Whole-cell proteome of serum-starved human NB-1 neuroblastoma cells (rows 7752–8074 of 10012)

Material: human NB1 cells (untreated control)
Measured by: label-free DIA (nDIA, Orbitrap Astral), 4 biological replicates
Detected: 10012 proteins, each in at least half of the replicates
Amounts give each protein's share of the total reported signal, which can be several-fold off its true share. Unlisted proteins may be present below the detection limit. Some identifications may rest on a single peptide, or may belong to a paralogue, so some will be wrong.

RPS6KA2, Ribosomal protein S6 kinase alpha-2 [Q15349]  5 ppm
SETD1B, Histone-lysine N-methyltransferase SETD1B [Q9UPS6]  5 ppm
MYO5B, Unconventional myosin-Vb [Q9ULV0]  5 ppm
C1orf43, Protein C1orf43 [Q9BWL3]  5 ppm
RAB40C, Ras-related protein Rab-40C [Q96S21]  5 ppm
ZBTB1, Zinc finger and BTB domain-containing protein 1 [Q9Y2K1]  5 ppm
ELK3, ETS domain-containing protein Elk-3 [P41970]  5 ppm
SENP6, Sentrin-specific protease 6 [Q9GZR1]  5 ppm
SZT2, KICSTOR complex protein SZT2 [Q5T011]  5 ppm
STEAP1, STEAP1 protein [Q9UHE8]  5 ppm
CCDC3, Coiled-coil domain-containing protein 3 [Q9BQI4]  5 ppm
RAB11A, Ras-related protein Rab-11A [P62491]  5 ppm
RBFOX1, RNA binding protein fox-1 homolog 1 [Q9NWB1]  4.9 ppm
CCDC77, Coiled-coil domain-containing protein 77 [Q9BR77]  4.9 ppm
IFT81, Intraflagellar transport protein 81 homolog [Q8WYA0]  4.9 ppm
SNAPC2, snRNA-activating protein complex subunit 2 [Q13487]  4.9 ppm
RIT1, GTP-binding protein Rit1 [Q92963]  4.9 ppm
RFTN2, Raftlin-2 [Q52LD8]  4.9 ppm
MAML1, Mastermind-like protein 1 [Q92585]  4.9 ppm
GNAZ, Guanine nucleotide-binding protein G(z) subunit alpha [P19086]  4.9 ppm
CCNYL1, Cyclin-Y-like protein 1 [Q8N7R7]  4.9 ppm
PLCL2, Inactive phospholipase C-like protein 2 [Q9UPR0]  4.9 ppm
NPTX2, Neuronal pentraxin-2 [P47972]  4.9 ppm
TRAPPC6A, Trafficking protein particle complex subunit 6A [O75865]  4.9 ppm
ING5, Inhibitor of growth protein 5 [Q8WYH8]  4.9 ppm
DCDC1, Doublecortin domain-containing protein 1 [M0R2J8]  4.9 ppm
CCPG1, Cell cycle progression protein 1 [Q9ULG6]  4.9 ppm
IFT57, Intraflagellar transport protein 57 homolog [Q9NWB7]  4.9 ppm
ARID5B, AT-rich interactive domain-containing protein 5B [Q14865]  4.9 ppm
JARID2, Protein Jumonji [Q92833]  4.9 ppm
MBLAC1, Metallo-beta-lactamase domain-containing protein 1 [A4D2B0]  4.9 ppm
YIPF1, Protein YIPF1 [Q9Y548]  4.9 ppm
TRIM13, E3 ubiquitin-protein ligase TRIM13 [O60858]  4.9 ppm
SMIM11, Small integral membrane protein 11 [P58511]  4.9 ppm
SNX19, Sorting nexin-19 [Q92543]  4.9 ppm
FEM1C, Protein fem-1 homolog C [Q96JP0]  4.9 ppm
P2RX4, P2X purinoceptor 4 [Q99571]  4.9 ppm
MARK4, MAP/microtubule affinity-regulating kinase 4 [Q96L34]  4.9 ppm
TTC7B, Tetratricopeptide repeat protein 7B [Q86TV6]  4.9 ppm
PLCD1, 1-phosphatidylinositol 4,5-bisphosphate phosphodiesterase delta-1 [P51178]  4.9 ppm
ERICH1, Glutamate-rich protein 1 [Q86X53]  4.9 ppm
VAMP5, Vesicle-associated membrane protein 5 [O95183]  4.9 ppm
METTL8, tRNA N(3)-cytidine methyltransferase METTL8, mitochondrial [Q9H825]  4.9 ppm
ZDHHC16, Palmitoyltransferase ZDHHC16 [Q969W1]  4.9 ppm
GALNT16, Polypeptide N-acetylgalactosaminyltransferase 16 [Q8N428]  4.9 ppm
KLHDC3, Kelch domain-containing protein 3 [Q9BQ90]  4.9 ppm
RUNDC1, RUN domain-containing protein 1 [Q96C34]  4.9 ppm
TGFB1, Transforming growth factor beta-1 proprotein [P01137]  4.9 ppm
CENPW, Centromere protein W [Q5EE01]  4.9 ppm
DLX6, Homeobox protein DLX-6 [P56179]  4.9 ppm
SLC41A3, Solute carrier family 41 member 3 [Q96GZ6]  4.9 ppm
PPM1D, Protein phosphatase 1D [O15297]  4.9 ppm
MAML2, Mastermind-like protein 2 [Q8IZL2]  4.9 ppm
PRKX, cAMP-dependent protein kinase catalytic subunit PRKX [P51817]  4.9 ppm
KLHDC2, Kelch domain-containing protein 2 [Q9Y2U9]  4.9 ppm
NAGPA, N-acetylglucosamine-1-phosphodiester alpha-N-acetylglucosaminidase [Q9UK23]  4.9 ppm
UNC93B1, Protein unc-93 homolog B1 [Q9H1C4]  4.9 ppm
PYROXD1, Pyridine nucleotide-disulfide oxidoreductase domain-containing protein 1 [Q8WU10]  4.9 ppm
TMEM62, Transmembrane protein 62 [Q0P6H9]  4.9 ppm
DCUN1D3, DCN1-like protein 3 [Q8IWE4]  4.9 ppm
CEP170B, Centrosomal protein of 170 kDa protein B [Q9Y4F5]  4.9 ppm
MAN1C1, Mannosyl-oligosaccharide 1,2-alpha-mannosidase IC [Q9NR34]  4.9 ppm
TEX30, Testis-expressed protein 30 [Q5JUR7]  4.9 ppm
UBE2F, NEDD8-conjugating enzyme UBE2F [Q969M7]  4.9 ppm
RAB1C, Putative Ras-related protein Rab-1C [Q92928]  4.9 ppm
SPRED1, Sprouty-related, EVH1 domain-containing protein 1 [Q7Z699]  4.9 ppm
PHACTR3, Phosphatase and actin regulator 3 [Q96KR7]  4.9 ppm
NRGN, Neurogranin [Q92686]  4.8 ppm
PAQR3, Progestin and adipoQ receptor family member 3 [Q6TCH7]  4.8 ppm
MDM1, Nuclear protein MDM1 [Q8TC05]  4.8 ppm
PDE7A, High affinity 3',5'-cyclic-AMP phosphodiesterase 7A [Q13946]  4.8 ppm
FANCA, Fanconi anemia group A protein [O15360]  4.8 ppm
SARDH, Sarcosine dehydrogenase, mitochondrial [Q9UL12]  4.8 ppm
RBM41, RNA-binding protein 41 [Q96IZ5]  4.8 ppm
TRMT10A, tRNA methyltransferase 10 homolog A [Q8TBZ6]  4.8 ppm
ST3GAL4, CMP-N-acetylneuraminate-beta-galactosamide-alpha-2,3-sialyltransferase 4 [Q11206]  4.8 ppm
SERGEF, Secretion-regulating guanine nucleotide exchange factor [Q9UGK8]  4.8 ppm
TMEM176A, Transmembrane protein 176A [Q96HP8]  4.8 ppm
HEY1, Hairy/enhancer-of-split related with YRPW motif protein 1 [Q9Y5J3]  4.8 ppm
VEGFA, Vascular endothelial growth factor A, long form [P15692]  4.8 ppm
PLPP5, Phospholipid phosphatase 5 [Q8NEB5]  4.8 ppm
PLAT, Tissue-type plasminogen activator [P00750]  4.8 ppm
ZCCHC17, Zinc finger CCHC domain-containing protein 17 [Q9NP64]  4.8 ppm
KDM4F, Probable lysine-specific demethylase 4F [A0A1W2PPD8]  4.8 ppm
BTBD10, BTB/POZ domain-containing protein 10 [Q9BSF8]  4.8 ppm
SLC35A3, UDP-N-acetylglucosamine transporter [Q9Y2D2]  4.8 ppm
TRAF3, TNF receptor-associated factor 3 [Q13114]  4.8 ppm
SMURF2, E3 ubiquitin-protein ligase SMURF2 [Q9HAU4]  4.8 ppm
MBTPS1, Membrane-bound transcription factor site-1 protease [Q14703]  4.8 ppm
MKRN1, E3 ubiquitin-protein ligase makorin-1 [Q9UHC7]  4.8 ppm
SNAPC3, snRNA-activating protein complex subunit 3 [Q92966]  4.8 ppm
TMEM151B, Transmembrane protein 151B [Q8IW70]  4.8 ppm
PCMTD2, Protein-L-isoaspartate O-methyltransferase domain-containing protein 2 [Q9NV79]  4.8 ppm
UBE2D4, Ubiquitin-conjugating enzyme E2 D4 [Q9Y2X8]  4.8 ppm
PPDPF, Pancreatic progenitor cell differentiation and proliferation factor [Q9H3Y8]  4.8 ppm
CHN2, Beta-chimaerin [P52757]  4.8 ppm
REXO1, RNA exonuclease 1 homolog [Q8N1G1]  4.8 ppm
TMEM231, Transmembrane protein 231 [Q9H6L2]  4.8 ppm
HMGN4, High mobility group nucleosome-binding domain-containing protein 4 [O00479]  4.8 ppm
TNKS, Poly [ADP-ribose] polymerase tankyrase-1 [O95271]  4.8 ppm
ZFYVE27, Protrudin [Q5T4F4]  4.8 ppm
CUEDC1, CUE domain-containing protein 1 [Q9NWM3]  4.8 ppm
FILIP1, Filamin-A-interacting protein 1 [Q7Z7B0]  4.8 ppm
HDDC3, Guanosine-3',5'-bis(diphosphate) 3'-pyrophosphohydrolase MESH1 [Q8N4P3]  4.8 ppm
CENPO, Centromere protein O [Q9BU64]  4.8 ppm
ANKRD63, Ankyrin repeat domain-containing protein 63 [C9JTQ0]  4.7 ppm
PIPSL, Putative PIP5K1A and PSMD4-like protein [A2A3N6]  4.7 ppm
TMEM267, Transmembrane protein 267 [Q0VDI3]  4.7 ppm
LCOR, Ligand-dependent corepressor [Q96JN0]  4.7 ppm
EPB41L4B, Band 4.1-like protein 4B [Q9H329]  4.7 ppm
TENT4A, Terminal nucleotidyltransferase 4A [Q5XG87]  4.7 ppm
PCGF3, Polycomb group RING finger protein 3 [Q3KNV8]  4.7 ppm
TFPT, TCF3 fusion partner [P0C1Z6]  4.7 ppm
GPR161, G-protein coupled receptor 161 [Q8N6U8]  4.7 ppm
TBC1D14, TBC1 domain family member 14 [Q9P2M4]  4.7 ppm
PCDHB9, Protocadherin beta-9 [Q9Y5E1]  4.7 ppm
NLGN4X, Neuroligin-4, X-linked [Q8N0W4]  4.7 ppm
TPPP3, Tubulin polymerization-promoting protein family member 3 [Q9BW30]  4.7 ppm
FOXP4, Forkhead box protein P4 [Q8IVH2]  4.7 ppm
SLC7A6OS, Probable RNA polymerase II nuclear localization protein SLC7A6OS [Q96CW6]  4.7 ppm
FBXL7, F-box/LRR-repeat protein 7 [Q9UJT9]  4.7 ppm
ASB1, Ankyrin repeat and SOCS box protein 1 [Q9Y576]  4.7 ppm
FBXW8, F-box/WD repeat-containing protein 8 [Q8N3Y1]  4.7 ppm
CEBPB, CCAAT/enhancer-binding protein beta [P17676]  4.7 ppm
BLZF1, Golgin-45 [Q9H2G9]  4.7 ppm
PHF19, PHD finger protein 19 [Q5T6S3]  4.7 ppm
TFEB, Transcription factor EB [P19484]  4.7 ppm
ZNF672, Zinc finger protein 672 [Q499Z4]  4.7 ppm
ANKRD34A, Ankyrin repeat domain-containing protein 34A [Q69YU3]  4.7 ppm
TMEM254, Transmembrane protein 254 [Q8TBM7]  4.7 ppm
SESN3, Sestrin-3 [P58005]  4.7 ppm
EMC9, ER membrane protein complex subunit 9 [Q9Y3B6]  4.7 ppm
STRIP2, Striatin-interacting protein 2 [Q9ULQ0]  4.7 ppm
SS18L2, SS18-like protein 2 [Q9UHA2]  4.7 ppm
ADGRL3, Adhesion G protein-coupled receptor L3 [Q9HAR2]  4.7 ppm
CAMKMT, Calmodulin-lysine N-methyltransferase [Q7Z624]  4.7 ppm
TBX1, T-box transcription factor TBX1 [O43435]  4.7 ppm
AFF1, AF4/FMR2 family member 1 [P51825]  4.7 ppm
SNAPC1, snRNA-activating protein complex subunit 1 [Q16533]  4.7 ppm
BNIP3L, BCL2/adenovirus E1B 19 kDa protein-interacting protein 3-like [O60238]  4.7 ppm
STAT4, Signal transducer and activator of transcription 4 [Q14765]  4.7 ppm
GAN, Gigaxonin [Q9H2C0]  4.7 ppm
R3HDM2, R3H domain-containing protein 2 [Q9Y2K5]  4.7 ppm
ADCY3, Adenylate cyclase type 3 [O60266]  4.6 ppm
SPHK2, Sphingosine kinase 2 [Q9NRA0]  4.6 ppm
TMEM198, Transmembrane protein 198 [Q66K66]  4.6 ppm
NOPCHAP1, NOP protein chaperone 1 [Q8N5I9]  4.6 ppm
ZNF330, Zinc finger protein 330 [Q9Y3S2]  4.6 ppm
RP9, Retinitis pigmentosa 9 protein [Q8TA86]  4.6 ppm
NUDT14, Uridine diphosphate glucose pyrophosphatase NUDT14 [O95848]  4.6 ppm
FOXO3, Forkhead box protein O3 [O43524]  4.6 ppm
CLCN2, Chloride channel protein 2 [P51788]  4.6 ppm
ARFRP1, ADP-ribosylation factor-related protein 1 [Q13795]  4.6 ppm
LIPT2, Octanoyl-[acyl-carrier-protein]:protein N-octanoyltransferase LIPT2, mitochondrial [A6NK58]  4.6 ppm
YY1AP1, YY1-associated protein 1 [Q9H869]  4.6 ppm
STOML1, Stomatin-like protein 1 [Q9UBI4]  4.6 ppm
SLC43A1, Large neutral amino acids transporter small subunit 3 [O75387]  4.6 ppm
TRAF3IP1, TRAF3-interacting protein 1 [Q8TDR0]  4.6 ppm
CENPT, Centromere protein T [Q96BT3]  4.6 ppm
ZNF385A, Zinc finger protein 385A [Q96PM9]  4.6 ppm
TUBA1C, Tubulin alpha-1C chain [Q9BQE3]  4.6 ppm
TSC22D3, TSC22 domain family protein 3 [Q99576]  4.6 ppm
DCAF8L2, DDB1- and CUL4-associated factor 8-like protein 2 [P0C7V8]  4.6 ppm
DCLRE1B, 5' exonuclease Apollo [Q9H816]  4.6 ppm
KCTD16, BTB/POZ domain-containing protein KCTD16 [Q68DU8]  4.6 ppm
TRIM5, Tripartite motif-containing protein 5 [Q9C035]  4.6 ppm
TMEM161B, Transmembrane protein 161B [Q8NDZ6]  4.6 ppm
ZNF791, Zinc finger protein 791 [Q3KP31]  4.6 ppm
ARID4A, AT-rich interactive domain-containing protein 4A [P29374]  4.6 ppm
TUBD1, Tubulin delta chain [Q9UJT1]  4.6 ppm
JMJD4, 2-oxoglutarate and iron-dependent oxygenase JMJD4 [Q9H9V9]  4.6 ppm
TRIM37, E3 ubiquitin-protein ligase TRIM37 [O94972]  4.6 ppm
ALAS1, 5-aminolevulinate synthase, non-specific, mitochondrial [P13196]  4.6 ppm
RGS20, Regulator of G-protein signaling 20 [O76081]  4.6 ppm
PLEKHA8, Pleckstrin homology domain-containing family A member 8 [Q96JA3]  4.6 ppm
BDKRB2, B2 bradykinin receptor [P30411]  4.6 ppm
RGS12, Regulator of G-protein signaling 12 [O14924]  4.6 ppm
DMTN, Dematin [Q08495]  4.6 ppm
ASXL1, Polycomb group protein ASXL1 [Q8IXJ9]  4.6 ppm
ISG20, Interferon-stimulated gene 20 kDa protein [Q96AZ6]  4.6 ppm
MYORG, Myogenesis-regulating glycosidase [Q6NSJ0]  4.5 ppm
C1orf174, UPF0688 protein C1orf174 [Q8IYL3]  4.5 ppm
PLEKHA7, Pleckstrin homology domain-containing family A member 7 [Q6IQ23]  4.5 ppm
PHF20, PHD finger protein 20 [Q9BVI0]  4.5 ppm
MANEA, Glycoprotein endo-alpha-1,2-mannosidase [Q5SRI9]  4.5 ppm
DIXDC1, Dixin [Q155Q3]  4.5 ppm
MINDY4, Probable ubiquitin carboxyl-terminal hydrolase MINDY-4 [Q4G0A6]  4.5 ppm
TRAF5, TNF receptor-associated factor 5 [O00463]  4.5 ppm
RASGRF2, Ras-specific guanine nucleotide-releasing factor 2 [O14827]  4.5 ppm
DEDD, Death effector domain-containing protein [O75618]  4.5 ppm
MFSD12, Major facilitator superfamily domain-containing protein 12 [Q6NUT3]  4.5 ppm
KIF3C, Kinesin-like protein KIF3C [O14782]  4.5 ppm
TEX44, Testis-expressed protein 44 [Q53QW1]  4.5 ppm
TRMT44, Probable tRNA (uracil-O(2)-)-methyltransferase [Q8IYL2]  4.5 ppm
PSEN2, Presenilin-2 [P49810]  4.5 ppm
CLIP4, CAP-Gly domain-containing linker protein 4 [Q8N3C7]  4.5 ppm
L1RE1, LINE-1 retrotransposable element ORF1 protein [Q9UN81]  4.5 ppm
GEM, GTP-binding protein GEM [P55040]  4.5 ppm
RARA, Retinoic acid receptor alpha [P10276]  4.5 ppm
PCOLCE2, Procollagen C-endopeptidase enhancer 2 [Q9UKZ9]  4.5 ppm
BTBD1, BTB/POZ domain-containing protein 1 [Q9H0C5]  4.5 ppm
TCF4, Transcription factor 4 [P15884]  4.5 ppm
PABIR2, PABIR family member 2 [Q7Z309]  4.5 ppm
PCDHGC3, Protocadherin gamma-C3 [Q9UN70]  4.5 ppm
TCTN3, Tectonic-3 [Q6NUS6]  4.5 ppm
HECA, Headcase protein homolog [Q9UBI9]  4.5 ppm
SAP30L, Histone deacetylase complex subunit SAP30L [Q9HAJ7]  4.5 ppm
OIP5, Protein Mis18-beta [O43482]  4.5 ppm
TNFAIP2, Tumor necrosis factor alpha-induced protein 2 [Q03169]  4.5 ppm
SUMO3, Small ubiquitin-related modifier 3 [P55854]  4.5 ppm
TMEM237, Transmembrane protein 237 [Q96Q45]  4.5 ppm
PDE2A, cGMP-dependent 3',5'-cyclic phosphodiesterase [O00408]  4.5 ppm
TIGD1, Tigger transposable element-derived protein 1 [Q96MW7]  4.5 ppm
UQCC4, Ubiquinol-cytochrome c reductase complex assembly factor 4 [Q4G0I0]  4.5 ppm
PLEKHA3, Pleckstrin homology domain-containing family A member 3 [Q9HB20]  4.5 ppm
CTBS, Di-N-acetylchitobiase [Q01459]  4.5 ppm
DTNB, Dystrobrevin beta [O60941]  4.5 ppm
GPATCH2L, G patch domain-containing protein 2-like [Q9NWQ4]  4.5 ppm
CTNNBIP1, Beta-catenin-interacting protein 1 [Q9NSA3]  4.5 ppm
SLC35B3, Adenosine 3'-phospho 5'-phosphosulfate transporter 2 [Q9H1N7]  4.5 ppm
HYI, Putative hydroxypyruvate isomerase [Q5T013]  4.5 ppm
ZNF740, Zinc finger protein 740 [Q8NDX6]  4.5 ppm
BMI1, Polycomb complex protein BMI-1 [P35226]  4.5 ppm
EEPD1, Endonuclease/exonuclease/phosphatase family domain-containing protein 1 [Q7L9B9]  4.5 ppm
FZD2, Frizzled-2 [Q14332]  4.5 ppm
ZSWIM7, Zinc finger SWIM domain-containing protein 7 [Q19AV6]  4.5 ppm
SAMD8, Sphingomyelin synthase-related protein 1 [Q96LT4]  4.5 ppm
SKIL, Ski-like protein [P12757]  4.5 ppm
GYG2, Glycogenin-2 [O15488]  4.5 ppm
NLGN3, Neuroligin-3 [Q9NZ94]  4.5 ppm
SLC19A2, Thiamine transporter 1 [O60779]  4.5 ppm
IP6K2, Inositol hexakisphosphate kinase 2 [Q9UHH9]  4.4 ppm
KLF16, Krueppel-like factor 16 [Q9BXK1]  4.4 ppm
MTUS1, Microtubule-associated tumor suppressor 1 [Q9ULD2]  4.4 ppm
ZNF280D, Zinc finger protein 280D [Q6N043]  4.4 ppm
HYCC2, Hyccin 2 [Q8IXS8]  4.4 ppm
USP38, Ubiquitin carboxyl-terminal hydrolase 38 [Q8NB14]  4.4 ppm
SLC25A30, Kidney mitochondrial carrier protein 1 [Q5SVS4]  4.4 ppm
ARHGAP19, Rho GTPase-activating protein 19 [Q14CB8]  4.4 ppm
RCAN1, Calcipressin-1 [P53805]  4.4 ppm
KLHL25, Kelch-like protein 25 [Q9H0H3]  4.4 ppm
SLC2A6, Solute carrier family 2, facilitated glucose transporter member 6 [Q9UGQ3]  4.4 ppm
MREG, Melanoregulin [Q8N565]  4.4 ppm
POSTN, Periostin [Q15063]  4.4 ppm
SRPX, Sushi repeat-containing protein SRPX [P78539]  4.4 ppm
UBE2E3, Ubiquitin-conjugating enzyme E2 E3 [Q969T4]  4.4 ppm
TMEM219, Insulin-like growth factor-binding protein 3 receptor [Q86XT9]  4.4 ppm
CDK18, Cyclin-dependent kinase 18 [Q07002]  4.4 ppm
GALNT17, Polypeptide N-acetylgalactosaminyltransferase 17 [Q6IS24]  4.4 ppm
RORA, Nuclear receptor ROR-alpha [P35398]  4.4 ppm
ATF6B, Cyclic AMP-dependent transcription factor ATF-6 beta [Q99941]  4.4 ppm
JADE3, Protein Jade-3 [Q92613]  4.4 ppm
TMEM208, Transmembrane protein 208 [Q9BTX3]  4.4 ppm
GALNT11, Polypeptide N-acetylgalactosaminyltransferase 11 [Q8NCW6]  4.4 ppm
HIPK2, Homeodomain-interacting protein kinase 2 [Q9H2X6]  4.4 ppm
SPIN3, Spindlin-3 [Q5JUX0]  4.4 ppm
SLC15A4, Solute carrier family 15 member 4 [Q8N697]  4.4 ppm
ADRA2A, Alpha-2A adrenergic receptor [P08913]  4.4 ppm
JAZF1, Juxtaposed with another zinc finger protein 1 [Q86VZ6]  4.4 ppm
VPS54, Vacuolar protein sorting-associated protein 54 [Q9P1Q0]  4.4 ppm
ANKRD20A2P/ANKRD20A1/ANKRD20A3P, Putative ankyrin repeat domain-containing protein 20A2 [Q5SQ80]  4.4 ppm
REV1, DNA repair protein REV1 [Q9UBZ9]  4.4 ppm
GGACT, Gamma-glutamylaminecyclotransferase [Q9BVM4]  4.4 ppm
SCN2A, Sodium channel protein type 2 subunit alpha [Q99250]  4.4 ppm
PAGR1, PAXIP1-associated glutamate-rich protein 1 [Q9BTK6]  4.4 ppm
CDH7, Cadherin-7 [Q9ULB5]  4.4 ppm
MPP3, MAGUK p55 subfamily member 3 [Q13368]  4.4 ppm
CRY2, Cryptochrome-2 [Q49AN0]  4.4 ppm
APH1B, Gamma-secretase subunit APH-1B [Q8WW43]  4.4 ppm
CDC25B, M-phase inducer phosphatase 2 [P30305]  4.4 ppm
IPP, Actin-binding protein IPP [Q9Y573]  4.3 ppm
NAALAD2, N-acetylated-alpha-linked acidic dipeptidase 2 [Q9Y3Q0]  4.3 ppm
LIMK2, LIM domain kinase 2 [P53671]  4.3 ppm
EEF1AKMT1, EEF1A lysine methyltransferase 1 [Q8WVE0]  4.3 ppm
CEP57, Centrosomal protein of 57 kDa [Q86XR8]  4.3 ppm
ATP1B2, Sodium/potassium-transporting ATPase subunit beta-2 [P14415]  4.3 ppm
PPM1E, Protein phosphatase 1E [Q8WY54]  4.3 ppm
FAM234B, Protein FAM234B [A2RU67]  4.3 ppm
C6orf120, UPF0669 protein C6orf120 [Q7Z4R8]  4.3 ppm
ST3GAL2, CMP-N-acetylneuraminate-beta-galactosamide-alpha-2,3-sialyltransferase 2 [Q16842]  4.3 ppm
USP18, Ubl carboxyl-terminal hydrolase 18 [Q9UMW8]  4.3 ppm
SGO2, Shugoshin 2 [Q562F6]  4.3 ppm
ZBTB11, Zinc finger and BTB domain-containing protein 11 [O95625]  4.3 ppm
AKIRIN2, Akirin-2 [Q53H80]  4.3 ppm
CCDC80, Coiled-coil domain-containing protein 80 [Q76M96]  4.3 ppm
STIMATE, Store-operated calcium entry regulator STIMATE [Q86TL2]  4.3 ppm
RNF7, RING-box protein 2 [Q9UBF6]  4.3 ppm
SPHK1, Sphingosine kinase 1 [Q9NYA1]  4.3 ppm
SPRY2, Protein sprouty homolog 2 [O43597]  4.3 ppm
DGKE, Diacylglycerol kinase epsilon [P52429]  4.3 ppm
MAP9, Microtubule-associated protein 9 [Q49MG5]  4.3 ppm
IFI30, Gamma-interferon-inducible lysosomal thiol reductase [P13284]  4.3 ppm
R3HCC1L, Coiled-coil domain-containing protein R3HCC1L [Q7Z5L2]  4.3 ppm
PREX1, Phosphatidylinositol 3,4,5-trisphosphate-dependent Rac exchanger 1 protein [Q8TCU6]  4.3 ppm
ITGB1BP1, Integrin beta-1-binding protein 1 [O14713]  4.3 ppm
MFSD6, Major facilitator superfamily domain-containing protein 6 [Q6ZSS7]  4.3 ppm
JPH4, Junctophilin-4 [Q96JJ6]  4.3 ppm
TTC9, Tetratricopeptide repeat protein 9A [Q92623]  4.3 ppm
NT5C1A, Cytosolic 5'-nucleotidase 1A [Q9BXI3]  4.3 ppm
SLC27A5, Long-chain fatty acid transport protein 5 [Q9Y2P5]  4.3 ppm
DTX2, Probable E3 ubiquitin-protein ligase DTX2 [Q86UW9]  4.3 ppm
TRIT1, tRNA dimethylallyltransferase [Q9H3H1]  4.3 ppm
DCHS1, Protocadherin-16 [Q96JQ0]  4.3 ppm
DLG4, Disks large homolog 4 [P78352]  4.3 ppm
MBTPS2, Membrane-bound transcription factor site-2 protease [O43462]  4.3 ppm
IFT80, Intraflagellar transport protein 80 homolog [Q9P2H3]  4.3 ppm
PIGM, GPI alpha-1,4-mannosyltransferase I, catalytic subunit [Q9H3S5]  4.3 ppm
PRR7, Proline-rich protein 7 [Q8TB68]  4.2 ppm
BLOC1S6, Biogenesis of lysosome-related organelles complex 1 subunit 6 [Q9UL45]  4.2 ppm
ENKD1, Enkurin domain-containing protein 1 [Q9H0I2]  4.2 ppm
POTEF, POTE ankyrin domain family member F [A5A3E0]  4.2 ppm
ANKRD26, Ankyrin repeat domain-containing protein 26 [Q9UPS8]  4.2 ppm
PPP1R12B, Protein phosphatase 1 regulatory subunit 12B [O60237]  4.2 ppm
HLA-E, HLA class I histocompatibility antigen, alpha chain E [P13747]  4.2 ppm
DMGDH, Dimethylglycine dehydrogenase, mitochondrial [Q9UI17]  4.2 ppm
ZHX2, Zinc fingers and homeoboxes protein 2 [Q9Y6X8]  4.2 ppm
FAM204A, Protein FAM204A [Q9H8W3]  4.2 ppm
SLC1A3, Excitatory amino acid transporter 1 [P43003]  4.2 ppm
OSCP1, Protein OSCP1 [Q8WVF1]  4.2 ppm
LIMK1, LIM domain kinase 1 [P53667]  4.2 ppm
ARF1, ADP-ribosylation factor 1 [P84077]  4.2 ppm
MRAS, Ras-related protein M-Ras [O14807]  4.2 ppm
PTPRN2, Receptor-type tyrosine-protein phosphatase N2 [Q92932]  4.2 ppm